# Oryza sativa 26S proteasome regulatory particle triple-A ATPase subunit4 (P0026H03.35-1)

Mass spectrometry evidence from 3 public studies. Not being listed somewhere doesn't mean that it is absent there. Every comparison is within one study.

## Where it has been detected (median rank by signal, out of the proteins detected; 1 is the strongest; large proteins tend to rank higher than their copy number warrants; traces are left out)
  leaf; no. 880 of 7700 (2 studies, 800 to 970)
  seed; no. 960 of 6000 (1 study)
  cultured cells; no. 1300 of 1900 (1 study)